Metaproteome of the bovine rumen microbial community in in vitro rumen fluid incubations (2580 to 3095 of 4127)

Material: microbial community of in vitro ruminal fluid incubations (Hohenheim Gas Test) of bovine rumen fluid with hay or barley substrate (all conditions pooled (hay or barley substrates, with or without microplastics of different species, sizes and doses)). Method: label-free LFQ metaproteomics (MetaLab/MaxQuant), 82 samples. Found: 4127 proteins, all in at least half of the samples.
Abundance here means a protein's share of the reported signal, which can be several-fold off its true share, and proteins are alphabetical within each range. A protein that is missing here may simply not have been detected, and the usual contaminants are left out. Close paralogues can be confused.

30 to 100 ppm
hypothetical protein (MGYG000290012_01566)
Tol-Pal system protein TolR (MGYG000290031_00871)
hypothetical protein (MGYG000290031_00887)
TonB-dependent receptor P3 (MGYG000290031_02042)
Ketol-acid reductoisomerase (NAD(+)) (MGYG000290032_00738)
Elongation factor Tu (MGYG000290040_01428)
hypothetical protein (MGYG000290040_02327)
Aldehyde-alcohol dehydrogenase (MGYG000290059_00205)
hypothetical protein (MGYG000290062_00422)
hypothetical protein (MGYG000290124_00349)
Aspartate aminotransferase (MGYG000290134_01452)
Meso-diaminopimelate D-dehydrogenase (MGYG000290134_02364)
4-hydroxy-3-methylbut-2-enyl diphosphate reductase (MGYG000290136_00321)
putative protein (MGYG000290146_00652)
Large-conductance mechanosensitive channel (MGYG000290157_00913)
Altronate oxidoreductase (MGYG000290157_01210)
putative oxidoreductase YdhV (MGYG000290175_02063)
hypothetical protein (MGYG000290191_00264)
NAD(P)-specific glutamate dehydrogenase (MGYG000290197_00342)
hypothetical protein (MGYG000290217_00035)
hypothetical protein (MGYG000290217_01841)
30S ribosomal protein S8 (MGYG000290250_00050)
50S ribosomal protein L18 (MGYG000290256_02249)
Orotate phosphoribosyltransferase (MGYG000290257_00792)
Ion-translocating oxidoreductase complex subunit B (MGYG000290260_01317)
Fructose import binding protein FruE (MGYG000290283_00078)
hypothetical protein (MGYG000290283_01983)
Purine catabolism regulatory protein (MGYG000290293_00004)
Starch-binding protein SusD (MGYG000290312_00150)
Phosphoenolpyruvate carboxykinase (MGYG000290318_00735)
50S ribosomal protein L6 (MGYG000290329_00461)
hypothetical protein (MGYG000290330_00720)
TonB-dependent receptor P3 (MGYG000290352_00489)
50S ribosomal protein L7/L12 (MGYG000290362_01059)
Chaperone protein DnaK (MGYG000290364_00811)
TonB-dependent receptor P3 (MGYG000290364_01163)
NADP-reducing hydrogenase subunit HndD (MGYG000290370_02293)
DNA-directed RNA polymerase subunit beta (MGYG000290396_00907)
Outer membrane protein 41 (MGYG000290396_02041)
50S ribosomal protein L27 (MGYG000290416_00615)
TonB-dependent receptor P3 (MGYG000290428_01827)
Elongation factor Tu (MGYG000290449_00171)
30S ribosomal protein S11 (MGYG000290472_02075)
hypothetical protein (MGYG000290479_00495)
hypothetical protein (MGYG000290479_01721)
50S ribosomal protein L7/L12 (MGYG000290481_00352)
Acyl-CoA dehydrogenase, short-chain specific (MGYG000290499_00374)
8-amino-7-oxononanoate synthase (MGYG000290503_00640)
Aldehyde oxidoreductase (MGYG000290532_01231)
putative protein (MGYG000290562_00038)
NADP-reducing hydrogenase subunit HndA (MGYG000290562_02099)
Na(+)-translocating NADH-quinone reductase subunit F (MGYG000290568_01497)
TonB-dependent receptor P3 (MGYG000290574_00343)
hypothetical protein (MGYG000290578_00290)
Lactose-binding protein (MGYG000290593_01901)
Ferredoxin-type protein NapF (MGYG000290596_03106)
Citrate lyase alpha chain (MGYG000290597_00012)
Regulator of RpoS (MGYG000290603_01496)
hypothetical protein (MGYG000290603_01697)
TonB-dependent receptor P39 (MGYG000290604_00826)
Aspartate--ammonia ligase (MGYG000290604_01439)
Xylose isomerase (MGYG000290618_01045)
Lactate utilization protein C (MGYG000290632_00463)
Argininosuccinate synthase (MGYG000290646_01415)
Ferredoxin--NADP reductase (MGYG000290646_01722)
Adenylosuccinate synthetase (MGYG000290646_01856)
Transcription elongation factor GreA (MGYG000290646_01874)
Ribosome-recycling factor (MGYG000290646_02399)
RNA polymerase sigma factor RpoD (MGYG000290646_02431)
50S ribosomal protein L6 (MGYG000290667_02845)
L(+)-tartrate dehydratase subunit alpha (MGYG000290670_00636)
60 kDa chaperonin (MGYG000290675_01797)
50S ribosomal protein L19 (MGYG000290708_01521)
50S ribosomal protein L25 (MGYG000290708_01649)
N,N-diacetylchitobiose phosphorylase (MGYG000290713_02599)
ATP synthase subunit beta (MGYG000290735_01302)
HTH-type transcriptional regulator SgrR (MGYG000290761_00930)
60 kDa chaperonin (MGYG000290769_00304)
hypothetical protein (MGYG000290769_00548)
DNA-binding protein HU-beta (MGYG000290772_00241)
Glutamate synthase (MGYG000290789_00292)
hypothetical protein (MGYG000290790_01350)
hypothetical protein (MGYG000290794_00026)
Dihydroxy-acid dehydratase (MGYG000290800_01980)
hypothetical protein (MGYG000290830_02459)
hypothetical protein (MGYG000290852_02582)
Outer membrane protein A (MGYG000290862_00319)
Elongation factor Tu (MGYG000290902_01303)
50S ribosomal protein L1 (MGYG000290924_01800)
Elongation factor Ts (MGYG000290924_02176)
hypothetical protein (MGYG000290953_00429)
hypothetical protein (MGYG000290965_01027)
hypothetical protein (MGYG000290974_01313)
hypothetical protein (MGYG000290974_01631)
Elongation factor Tu (MGYG000290977_00812)
hypothetical protein (MGYG000290984_01700)
Adenylate kinase (MGYG000290990_00964)
Phosphoenolpyruvate-protein phosphotransferase (MGYG000290990_01810)
Leu/Ile/Val-binding protein (MGYG000291024_01037)
Glyceraldehyde-3-phosphate dehydrogenase (MGYG000291024_01660)
Tyrosine phenol-lyase (MGYG000291028_00892)
Oligosaccharides import ATP-binding protein MsmX (MGYG000291040_00632)
30S ribosomal protein S2 (MGYG000291041_00232)
Chaperone protein DnaK (MGYG000291048_01904)
DNA-directed RNA polymerase subunit beta (MGYG000291064_00658)
TelA-like protein (MGYG000291071_01539)
hypothetical protein (MGYG000291089_01979)
50S ribosomal protein L5 (MGYG000291117_00186)
Efflux pump periplasmic linker BepF (MGYG000291120_00473)
Outer membrane protein 40 (MGYG000291121_00045)
hypothetical protein (MGYG000291121_00089)
hypothetical protein (MGYG000291124_00654)
Phosphoenolpyruvate carboxykinase (ATP) (MGYG000291129_01629)
hypothetical protein (MGYG000291129_02503)
Glutamine synthetase (MGYG000291139_02271)
Formate dehydrogenase H (MGYG000291141_00193)
TonB-dependent receptor SusC (MGYG000291154_00254)
hypothetical protein (MGYG000291154_02041)
hypothetical protein (MGYG000291158_00299)
DNA-directed RNA polymerase subunit beta (MGYG000291169_00904)
hypothetical protein (MGYG000291199_00034)
Transcription termination factor Rho (MGYG000291206_00327)
Pyruvate:ferredoxin oxidoreductase (MGYG000291241_00818)
Endo-1,4-beta-xylanase/feruloyl esterase (MGYG000291250_01176)
hypothetical protein (MGYG000291278_01571)
Pyruvate:ferredoxin oxidoreductase (MGYG000291293_00267)
30S ribosomal protein S5 (MGYG000291298_01042)
hypothetical protein (MGYG000291312_01175)
Triosephosphate isomerase (MGYG000291334_00484)
Fumarate reductase flavoprotein subunit (MGYG000291334_01476)
Fumarate reductase flavoprotein subunit (MGYG000291391_00920)
Protein QmcA (MGYG000291404_00306)
hypothetical protein (MGYG000291416_01213)
GMP synthase [glutamine-hydrolyzing] (MGYG000291420_00849)
Cellobiose phosphorylase (MGYG000291420_01481)
hypothetical protein (MGYG000291427_00609)
hypothetical protein (MGYG000291427_01450)
30S ribosomal protein S5 (MGYG000291449_00407)
Glyceraldehyde-3-phosphate dehydrogenase 1 (MGYG000291471_00215)
Pyrophosphate--fructose 6-phosphate 1-phosphotransferase (MGYG000291477_01600)
Pyruvate, phosphate dikinase (MGYG000291496_00555)
50S ribosomal protein L20 (MGYG000291511_00891)
hypothetical protein (MGYG000291514_00842)
50S ribosomal protein L20 (MGYG000291518_01206)
hypothetical protein (MGYG000291556_00425)
hypothetical protein (MGYG000291557_01720)
50S ribosomal protein L7/L12 (MGYG000291559_00762)
30S ribosomal protein S1 (MGYG000291563_00173)
Chemotaxis protein CheW (MGYG000291563_00452)
Urocanate reductase (MGYG000291574_00868)
TelA-like protein (MGYG000291574_01873)
hypothetical protein (MGYG000291574_02107)
50S ribosomal protein L22 (MGYG000291574_02135)
Leu/Ile/Val-binding protein (MGYG000291574_02176)
TonB-dependent receptor P3 (MGYG000291583_00992)
hypothetical protein (MGYG000291583_01057)
Chromosome partition protein Smc (MGYG000291621_00052)
hypothetical protein (MGYG000291621_00299)
TonB-dependent receptor P3 (MGYG000291624_01319)
hypothetical protein (MGYG000291636_00365)
hypothetical protein (MGYG000291641_01314)
UDP-N-acetyl-D-mannosamine dehydrogenase (MGYG000291643_00767)
Acyl-CoA dehydrogenase, short-chain specific (MGYG000291682_01199)
UDP-glucose 4-epimerase (MGYG000291684_00554)
hypothetical protein (MGYG000291685_00559)
50S ribosomal protein L30 (MGYG000291685_01922)
5-dehydro-2-deoxygluconokinase (MGYG000291687_00292)
Sodium/pantothenate symporter (MGYG000291689_00064)
hypothetical protein (MGYG000291689_02270)
Pyruvate, phosphate dikinase (MGYG000291691_00112)
hypothetical protein (MGYG000291691_01159)
Membrane lipoprotein TmpC (MGYG000291691_01168)
Multiple sugar-binding protein (MGYG000291691_01726)
50S ribosomal protein L4 (MGYG000291691_02222)
hypothetical protein (MGYG000291691_02989)
hypothetical protein (MGYG000291691_03459)
hypothetical protein (MGYG000291702_00911)
Inosine-5-monophosphate dehydrogenase (MGYG000291721_01314)
hypothetical protein (MGYG000291743_00108)
TonB-dependent receptor P3 (MGYG000291745_01402)
hypothetical protein (MGYG000291748_00622)
Fused isobutyryl-CoA mutase (MGYG000291748_00969)
hypothetical protein (MGYG000291769_00334)
hypothetical protein (MGYG000291769_02137)
Inner membrane protein YqiK (MGYG000291783_00289)
(R)-phenyllactyl-CoA dehydratase beta subunit (MGYG000291798_00953)
50S ribosomal protein L7/L12 (MGYG000291805_01689)
Serine hydroxymethyltransferase (MGYG000291807_00099)
Asparagine--tRNA ligase (MGYG000291821_00262)
Uracil phosphoribosyltransferase (MGYG000291829_00279)
PTS system mannose-specific EIID component (MGYG000291829_01920)
hypothetical protein (MGYG000291829_02182)
hypothetical protein (MGYG000291839_00747)
Translation initiation factor IF-2 (MGYG000291839_02153)
Pyruvate, phosphate dikinase (MGYG000291842_01406)
30S ribosomal protein S9 (MGYG000291869_00796)
UDP-N-acetylmuramoylalanine--D-glutamate ligase (MGYG000291869_01005)
Reverse rubrerythrin-1 (MGYG000291927_01018)
TonB-dependent receptor P3 (MGYG000291928_02108)
ATP synthase subunit beta (MGYG000291942_00045)
Pyruvate-flavodoxin oxidoreductase (MGYG000291950_03188)
Crotonobetainyl-CoA reductase (MGYG000291957_02451)
hypothetical protein (MGYG000291965_00338)
Ribonuclease Y (MGYG000291989_00610)
hypothetical protein (MGYG000291999_00691)
Alanine--tRNA ligase (MGYG000292008_00662)
Glucose-1-phosphate adenylyltransferase (MGYG000292008_01154)
TonB-dependent receptor SusC (MGYG000292023_02558)
hypothetical protein (MGYG000292028_01948)
V-type sodium ATPase subunit B (MGYG000292032_00975)
Pyruvate, phosphate dikinase (MGYG000292064_01561)
Polyphosphate:AMP phosphotransferase (MGYG000292065_00835)
Xylan 1,4-beta-xylosidase (MGYG000292066_01970)
Sirohydrochlorin cobaltochelatase CbiKP (MGYG000292071_01293)
TonB-dependent receptor P3 (MGYG000292071_01658)
30S ribosomal protein S2 (MGYG000292071_01934)
hypothetical protein (MGYG000292091_00019)
Bifunctional PGK/TIM (MGYG000292113_00859)
50S ribosomal protein L14 (MGYG000292132_01240)
D-galactose-binding periplasmic protein (MGYG000292157_01066)
putative zinc-type alcohol dehydrogenase-like protein YjmD (MGYG000292160_00732)
Fumarate reductase flavoprotein subunit (MGYG000292164_01634)
hypothetical protein (MGYG000292164_01792)
hypothetical protein (MGYG000292164_02307)
60 kDa chaperonin (MGYG000292180_00833)
TonB-dependent receptor P3 (MGYG000292185_00239)
hypothetical protein (MGYG000292185_00566)
Na(+)-translocating NADH-quinone reductase subunit A (MGYG000292185_01221)
hypothetical protein (MGYG000292193_01201)
2-isopropylmalate synthase (MGYG000292196_01368)
MGYG000292196_02621
Fructose-bisphosphate aldolase (MGYG000292210_00756)
50S ribosomal protein L21 (MGYG000292223_00952)
Acyl-[acyl-carrier-protein]--UDP-N-acetylglucosamine O-acyltransferase (MGYG000292224_00914)
hypothetical protein (MGYG000292224_01430)
Polyribonucleotide nucleotidyltransferase (MGYG000292236_00593)
Long-chain-fatty-acid--CoA ligase FadD15 (MGYG000292249_00833)
hypothetical protein (MGYG000292265_00996)
TonB-dependent receptor SusC (MGYG000292282_01567)
hypothetical protein (MGYG000292285_01805)
hypothetical protein (MGYG000292289_00515)
Carbon dioxide-concentrating mechanism protein CcmK (MGYG000292293_00920)
Protein LemA (MGYG000292305_00664)
Sulfite reductase, dissimilatory-type subunit alpha (MGYG000292306_00360)
Chaperone protein DnaK (MGYG000292306_00484)
putative protein (MGYG000292306_00508)
Sulfate adenylyltransferase (MGYG000292306_00871)
30S ribosomal protein S1 (MGYG000292331_00531)
50S ribosomal protein L19 (MGYG000292367_01933)
Pyrophosphate--fructose 6-phosphate 1-phosphotransferase (MGYG000292367_01963)
hypothetical protein (MGYG000292386_01675)
hypothetical protein (MGYG000292387_01708)
Fructose-bisphosphate aldolase (MGYG000292406_01659)
DNA-directed RNA polymerase subunit beta (MGYG000292414_01645)
Glucokinase (MGYG000292428_01485)
hypothetical protein (MGYG000292447_00611)
Formate acetyltransferase (MGYG000292484_01820)
30S ribosomal protein S5 (MGYG000292500_00928)
Trigger factor (MGYG000292501_00960)
Threonine--tRNA ligase (MGYG000292505_01351)
hypothetical protein (MGYG000292510_00905)
hypothetical protein (MGYG000292510_01165)
Hexuronate transporter (MGYG000292517_01413)
Hercynine oxygenase (MGYG000292527_00709)
Holliday junction ATP-dependent DNA helicase RuvB (MGYG000292549_01809)
Dihydroorotate dehydrogenase B (NAD(+)), electron transfer subunit (MGYG000292553_01365)
S-adenosylmethionine synthase (MGYG000292555_01670)
30S ribosomal protein S1 (MGYG000292581_00527)
Pyruvate:ferredoxin oxidoreductase (MGYG000292626_00761)
60 kDa chaperonin (MGYG000292626_02099)
Endo-1,4-beta-xylanase/feruloyl esterase (MGYG000292631_00586)
TonB-dependent receptor SusC (MGYG000292631_00595)
TonB-dependent receptor SusC (MGYG000292631_00736)
hypothetical protein (MGYG000292644_01090)
Dihydroorotate dehydrogenase B (NAD(+)), electron transfer subunit (MGYG000292644_02014)
hypothetical protein (MGYG000292652_01721)
hypothetical protein (MGYG000292658_01990)
hypothetical protein (MGYG000292662_02251)
NADP-reducing hydrogenase subunit HndD (MGYG000292664_00528)
60 kDa chaperonin (MGYG000292681_01576)
Transketolase (MGYG000292689_00983)
SusD-like protein (MGYG000292689_01379)
ATP-dependent 6-phosphofructokinase (MGYG000292695_01796)
3-oxoacyl-[acyl-carrier-protein] synthase 2 (MGYG000292739_01351)
Carbohydrate acetyl esterase/feruloyl esterase (MGYG000292758_01144)
NAD(P)-specific glutamate dehydrogenase (MGYG000292774_01666)
hypothetical protein (MGYG000292780_01317)
DNA-binding protein HU (MGYG000292808_02371)
putative dimethyl sulfoxide reductase chain YnfF (MGYG000292822_00792)
hypothetical protein (MGYG000292833_02411)
Aldose 1-epimerase (MGYG000292852_01786)
DNA-directed RNA polymerase subunit alpha (MGYG000292864_00443)
30S ribosomal protein S8 (MGYG000292879_02301)
hypothetical protein (MGYG000292888_01912)
Thiamine thiazole synthase (MGYG000292888_02343)
Propanediol dehydratase small subunit (MGYG000292894_00041)
Translation initiation factor IF-2 (MGYG000292895_00238)
Ribosome-recycling factor (MGYG000292912_01897)
Glyceraldehyde-3-phosphate dehydrogenase 1 (MGYG000292916_00225)
hypothetical protein (MGYG000292930_00957)
TonB-dependent receptor P3 (MGYG000292968_01052)
Glyceraldehyde-3-phosphate dehydrogenase A (MGYG000292974_00654)
mupirocin-resistant isoleucine--tRNA ligase MupB (MGYG000292976_00505)
Dihydroneopterin aldolase (MGYG000292976_02052)
Succinate--CoA ligase (MGYG000292984_00772)
Aspartate-semialdehyde dehydrogenase (MGYG000292984_02207)
putative protein (MGYG000292998_01005)
TonB-dependent receptor SusC (MGYG000293005_01077)
Protease 4 (MGYG000293046_00873)
hypothetical protein (MGYG000293071_02868)
hypothetical protein (MGYG000293077_00760)
Pyruvate:ferredoxin oxidoreductase (MGYG000293081_00265)
hypothetical protein (MGYG000293084_01083)
Elongation factor Tu (MGYG000293095_01096)
Transketolase (MGYG000293105_02167)
60 kDa chaperonin (MGYG000293108_01514)
hypothetical protein (MGYG000293156_00698)
Multiple sugar-binding periplasmic receptor ChvE (MGYG000293187_00610)
Isopentenyl-diphosphate delta-isomerase (MGYG000293195_00497)
Xylulose-5-phosphate phosphoketolase (MGYG000293239_00872)
Pyrophosphate--fructose 6-phosphate 1-phosphotransferase (MGYG000293240_00682)
Acetolactate synthase isozyme 3 large subunit (MGYG000293250_01834)
hypothetical protein (MGYG000293252_01174)
Protein RecA (MGYG000293252_01498)
Phosphoenolpyruvate carboxykinase (ATP) (MGYG000293276_01256)
hypothetical protein (MGYG000293282_00769)
60 kDa chaperonin (MGYG000293283_01616)
NADP-specific glutamate dehydrogenase (MGYG000293290_00407)
Cell division protein FtsZ (MGYG000293294_00218)
2,3-bisphosphoglycerate-independent phosphoglycerate mutase (MGYG000293294_01434)
Lactose-binding protein (MGYG000293294_02177)
Pyruvate:ferredoxin oxidoreductase (MGYG000293302_00420)
50S ribosomal protein L7/L12 (MGYG000293304_00308)
hypothetical protein (MGYG000293322_02013)
NADH-quinone oxidoreductase subunit L (MGYG000293356_00134)
30S ribosomal protein S13 (MGYG000293363_00205)
30S ribosomal protein S21 (MGYG000293363_01403)
Glucokinase (MGYG000293411_00748)
Pyruvate, phosphate dikinase (MGYG000293412_00643)
Glyceraldehyde-3-phosphate dehydrogenase (MGYG000293437_00193)
Acyl-CoA dehydrogenase, short-chain specific (MGYG000293549_00736)
hypothetical protein (MGYG000293565_00836)
Inner membrane protein YqiK (MGYG000293565_01033)
Galactose-6-phosphate isomerase subunit LacB (MGYG000293567_00004)
30S ribosomal protein S14 (MGYG000293579_02442)
Fumarate reductase flavoprotein subunit (MGYG000293617_00638)
50S ribosomal protein L7/L12 (MGYG000293617_01217)
Transcription termination/antitermination protein NusA (MGYG000293663_02847)
50S ribosomal protein L2 (MGYG000293668_01768)
Ketol-acid reductoisomerase (NADP(+)) (MGYG000293669_00719)
hypothetical protein (MGYG000293670_00919)
L-rhamnose isomerase (MGYG000293676_00425)
DNA-directed RNA polymerase subunit alpha (MGYG000293676_01819)
Acyl-CoA dehydrogenase, short-chain specific (MGYG000293683_01522)
Elongation factor Ts (MGYG000293725_00542)
DNA-binding protein HU (MGYG000293726_02191)
Twitching mobility protein (MGYG000293737_00408)
Arginine biosynthesis bifunctional protein ArgJ (MGYG000293751_00552)
hypothetical protein (MGYG000293760_01627)
Glycogen synthase (MGYG000293785_00397)
hypothetical protein (MGYG000293803_02440)
Major outer membrane lipoprotein Lpp (MGYG000293806_00196)
hypothetical protein (MGYG000293808_02292)
TonB-dependent receptor P3 (MGYG000293812_01803)
hypothetical protein (MGYG000293822_00332)
hypothetical protein (MGYG000293822_01750)
hypothetical protein (MGYG000293822_01751)
TonB-dependent receptor P3 (MGYG000293822_01753)
TonB-dependent receptor P39 (MGYG000293822_01798)
Phosphoserine aminotransferase (MGYG000293831_00990)
CTP synthase (MGYG000293842_01869)
Serine hydroxymethyltransferase (MGYG000293855_01573)
hypothetical protein (MGYG000293855_01836)
Propionyl-CoA:succinate CoA transferase (MGYG000293872_01874)
Glyceraldehyde-3-phosphate dehydrogenase (MGYG000293906_02258)
2-hydroxyisocaproyl-CoA dehydratase activator (MGYG000293924_00577)
ATP synthase subunit beta (MGYG000293939_00830)
NAD-dependent malic enzyme (MGYG000293939_01162)
Solute-binding protein (MGYG000293941_00007)
Glycogen biosynthesis protein GlgD (MGYG000293941_00642)
hypothetical protein (MGYG000293958_03157)
hypothetical protein (MGYG000293960_00488)
hypothetical protein (MGYG000293960_01892)
hypothetical protein (MGYG000293962_01442)
8-amino-7-oxononanoate synthase (MGYG000293994_02149)
hypothetical protein (MGYG000293995_00070)
Phosphoribosylamine--glycine ligase (MGYG000293998_00751)
Cytidylate kinase (MGYG000293998_01205)
hypothetical protein (MGYG000293998_01528)
Aspartate/alanine antiporter (MGYG000293998_01899)
DNA-binding protein HU (MGYG000293999_01193)
UDP-2,3-diacetamido-2,3-dideoxy-D-glucuronate 2-epimerase (MGYG000294009_01774)
Sulfite reductase, dissimilatory-type subunit beta (MGYG000294065_00544)
Adenylate kinase (MGYG000294065_00937)
Pyrophosphate--fructose 6-phosphate 1-phosphotransferase (MGYG000294073_00319)
MGYG000294105_00972
NAD(P)H-quinone oxidoreductase subunit K, chloroplastic (MGYG000294105_02231)
50S ribosomal protein L11 (MGYG000294112_00085)
30S ribosomal protein S9 (MGYG000294115_01195)
hypothetical protein (MGYG000294143_01119)
Ribonuclease G (MGYG000294143_01211)
Peptidoglycan-associated lipoprotein (MGYG000294143_01722)
hypothetical protein (MGYG000294167_02778)
hypothetical protein (MGYG000294185_00688)
hypothetical protein (MGYG000294185_01002)
hypothetical protein (MGYG000294229_02342)
hypothetical protein (MGYG000294241_00204)
Oligosaccharides import ATP-binding protein MsmX (MGYG000294243_01206)
Sialic acid-binding periplasmic protein SiaP (MGYG000294243_01265)
hypothetical protein (MGYG000294244_00563)
hypothetical protein (MGYG000294246_01924)
hypothetical protein (MGYG000294252_01688)
30S ribosomal protein S9 (MGYG000294278_00008)
TonB-dependent receptor P39 (MGYG000294278_00824)
hypothetical protein (MGYG000294278_00825)
Outer membrane protein 40 (MGYG000294290_01574)
Aldehyde-alcohol dehydrogenase (MGYG000294304_00674)
Pyruvate, phosphate dikinase (MGYG000294314_01440)
Membrane lipoprotein TmpC (MGYG000294344_01158)
hypothetical protein (MGYG000294378_00383)
hypothetical protein (MGYG000294391_01050)
hypothetical protein (MGYG000294391_01051)
hypothetical protein (MGYG000294391_01212)
Pyrophosphate--fructose 6-phosphate 1-phosphotransferase (MGYG000294392_00802)
Malate dehydrogenase (MGYG000294395_00460)
Acetate kinase (MGYG000294401_00312)
Glyceraldehyde-3-phosphate dehydrogenase A (MGYG000294406_00910)
1-deoxy-D-xylulose-5-phosphate synthase (MGYG000294441_01460)
Tol-Pal system protein TolQ (MGYG000294486_01104)
50S ribosomal protein L1 (MGYG000294500_01744)
Holliday junction ATP-dependent DNA helicase RuvB (MGYG000294515_01624)
50S ribosomal protein L19 (MGYG000294523_00607)
30S ribosomal protein S4 (MGYG000294551_01228)
hypothetical protein (MGYG000294555_01253)
Tagatose-6-phosphate kinase (MGYG000294555_02129)
TonB-dependent receptor P3 (MGYG000294565_01383)
hypothetical protein (MGYG000294565_03199)
60 kDa chaperonin 5 (MGYG000294581_00385)
2-oxoglutarate oxidoreductase subunit KorB (MGYG000294583_00591)
Peptidoglycan-associated lipoprotein (MGYG000294624_00248)
(R)-2-hydroxyglutaryl-CoA dehydratase, subunit beta (MGYG000294641_01144)
hypothetical protein (MGYG000294663_00839)
hypothetical protein (MGYG000294678_00550)
2-dehydro-3-deoxyphosphooctonate aldolase (MGYG000294691_01522)
Aldose 1-epimerase (MGYG000294707_01715)
hypothetical protein (MGYG000294722_00978)
Starch-binding protein SusD (MGYG000294722_01035)
hypothetical protein (MGYG000294722_01330)
Serine--tRNA ligase (MGYG000294722_01908)
DNA-binding protein HRL53 (MGYG000294726_01598)
50S ribosomal protein L1 (MGYG000294735_00929)
hypothetical protein (MGYG000294743_01927)
Multiple sugar-binding periplasmic receptor ChvE (MGYG000294760_01600)
Uronate isomerase (MGYG000294774_02094)
Starch-binding protein SusD (MGYG000294783_01172)
ATP-dependent zinc metalloprotease FtsH (MGYG000294783_01445)
Glyceraldehyde-3-phosphate dehydrogenase-like protein (MGYG000294798_00280)
50S ribosomal protein L14 (MGYG000294832_01816)
Pyruvate:ferredoxin oxidoreductase (MGYG000294861_00133)
TonB-dependent receptor P26 (MGYG000294875_02120)
2-oxoglutarate oxidoreductase subunit KorA (MGYG000294902_01792)
Glutamine synthetase (MGYG000294909_02204)
Inositol 2-dehydrogenase/D-chiro-inositol 3-dehydrogenase (MGYG000294921_00857)
hypothetical protein (MGYG000294928_02731)
6,7-dimethyl-8-ribityllumazine synthase (MGYG000294933_01853)
Formate dehydrogenase, mitochondrial (MGYG000294941_01737)
Phosphate acetyltransferase (MGYG000294941_01887)
GDP-mannose 4,6-dehydratase (MGYG000294943_00734)
hypothetical protein (MGYG000294943_01269)
hypothetical protein (MGYG000294957_01897)
Fumarate reductase flavoprotein subunit (MGYG000294983_01258)
Protein translocase subunit SecD (MGYG000295002_01310)
TonB-dependent receptor P3 (MGYG000295002_01317)
TonB-dependent receptor SusC (MGYG000295002_01959)
hypothetical protein (MGYG000295002_02369)
30S ribosomal protein S1 (MGYG000295004_02085)
Elongation factor G (MGYG000295052_00593)
hypothetical protein (MGYG000295052_01640)
Pyruvate, phosphate dikinase (MGYG000295065_00914)
hypothetical protein (MGYG000295109_01235)
hypothetical protein (MGYG000295114_00273)
ATP synthase subunit beta (MGYG000295114_00310)
Ketol-acid reductoisomerase (NADP(+)) (MGYG000295114_02287)
50S ribosomal protein L20 (MGYG000295128_00709)
Outer membrane protein 41 (MGYG000295133_00869)
TonB-dependent receptor P3 (MGYG000295148_02007)
hypothetical protein (MGYG000295159_00678)
Purine nucleoside phosphorylase DeoD-type (MGYG000295184_00053)
Response regulator MprA (MGYG000295184_02222)
Phosphoglycerate kinase (MGYG000295196_00209)
50S ribosomal protein L10 (MGYG000295201_02804)
30S ribosomal protein S19 (MGYG000295262_00873)
hypothetical protein (MGYG000295263_00682)
Pyrophosphate--fructose 6-phosphate 1-phosphotransferase (MGYG000295273_00649)
hypothetical protein (MGYG000295294_01938)
hypothetical protein (MGYG000295325_00018)
Cysteine--tRNA ligase (MGYG000295325_00968)
Elongation factor Ts (MGYG000295333_01487)
DNA-binding protein HU (MGYG000295335_01077)
60 kDa chaperonin (MGYG000295335_01240)
NADP-specific glutamate dehydrogenase (MGYG000295354_00615)
NADP-specific glutamate dehydrogenase (MGYG000295370_02778)
50S ribosomal protein L22 (MGYG000295381_00574)
Deoxyribose-phosphate aldolase (MGYG000295392_00547)
Outer membrane protein 40 (MGYG000295392_01180)
Multiple sugar-binding periplasmic receptor ChvE (MGYG000295408_01516)
Polyribonucleotide nucleotidyltransferase (MGYG000295412_01139)
NAD(P)-specific glutamate dehydrogenase (MGYG000295433_00083)
Starch-binding protein SusD (MGYG000295462_01072)
hypothetical protein (MGYG000295511_01259)
Elongation factor G (MGYG000295517_01409)
Outer membrane porin PhoE (MGYG000295526_00205)
Malate dehydrogenase (MGYG000295526_00605)
NAD(P) transhydrogenase subunit alpha (MGYG000295526_00837)
hypothetical protein (MGYG000295541_02091)
hypothetical protein (MGYG000295568_00879)